collagen alpha-2(IV) chain (XP_020921568.1), Sus scrofa

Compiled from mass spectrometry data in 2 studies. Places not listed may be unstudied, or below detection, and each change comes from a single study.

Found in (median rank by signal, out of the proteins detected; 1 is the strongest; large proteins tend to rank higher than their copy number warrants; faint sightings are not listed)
skeletal muscle (thigh): rank 500 of 1700 (1 study)
skeletal muscle (upper arm): rank 600 of 1600 (1 study)
biceps femoris muscle: rank 570 of 910 (1 study)
skeletal muscle: rank 800 of 1800 (2 studies, 550 to 1000)
heart: rank 690 of 1300 (2 studies, 440 to 940)